Plasma metabolites in female mice with experimental autoimmune encephalomyelitis fed a high-fiber diet, vehicle-treated

Female mice were fed a high-fiber diet (35% fiber) for two weeks before being immunized with MOG35-55 peptide to induce experimental autoimmune encephalomyelitis, a mouse model of multiple sclerosis. They then received vehicle by gavage twice daily until day 28. Plasma was collected by heart puncture under anaesthesia and analysed by hydrophilic-interaction LC-MS.

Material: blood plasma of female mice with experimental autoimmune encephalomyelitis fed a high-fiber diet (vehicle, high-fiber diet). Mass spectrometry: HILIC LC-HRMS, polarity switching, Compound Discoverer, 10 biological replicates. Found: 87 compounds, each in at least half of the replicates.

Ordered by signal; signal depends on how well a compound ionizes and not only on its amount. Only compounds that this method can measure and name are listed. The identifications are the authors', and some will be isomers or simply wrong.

Creatine; Leucine; Proline; Lactic acid; Valine; Indoxyl sulfate; Isoleucine; Lysine; Glycerophosphocholine.
Phenylalanine; Histidine; Alanine; Taurine; Creatinine; Glutamine; Threonine; Allantoin; Hydroxyhippuric acid.
Citrulline; Pantothenic acid; Thiamine; Uric acid; Aminoisobutyric acid; Trimethyllysine; Histamine; Dimethylarginine; 1-Methylhistidine.
Tyrosine; CAR 16:0; Serine; Tryptophan; Arginine; N-Acetylglutamic acid; Ornithine; Urocanic acid; Succinic acid.
Deoxycarnitine; 4-Hydroxyphenyllactic acid; Hydroxyglutaric acid; Hydroxyproline; Glycolic acid; Nicotinamide N-oxide; Indolelactic acid; Pyruvic acid; 2-Oxoglutaric acid.
N-Acetylserine; Asparagine; Glycine; 7-Methylguanine; N1-Acetylspermidine; Malic acid; N-Acetylaspartic acid; Pseudouridine; Phosphocholine.
Glutamyl-Leucine; Ureidopropionic acid; Hydroxybutyric acid; Thymidine; Kynurenine; 2-Oxoadipic acid; Cysteine-S-sulfate; AMP; N-Acetyltyrosine.
Aminoadipic acid; 3-Hydroxy-3-methylglutaric acid; Prolylleucine; Uracil; Kynurenic acid; Methionine sulfoxide; Glutamyl-glutamine; CAR 12:0; 3-Methylhistidine.
S1P; N8-Acetylspermidine; Anserine; Sphingosine; Uridine; Glycerophosphate; Carnosine; CAR 10:0; CAR 8:0.
Aspartic acid; Ferulic acid; Hydroxypalmitic acid; Glycitein; Maleamic acid; Equol.

Creatine, leucine, proline, lactate and valine are the most abundant, with proline sitting higher than in chow-fed mice. Glycitein, a soy isoflavone, and equol, made by gut bacteria from soy daidzein, both derive from standard chow and fall to the bottom on this diet.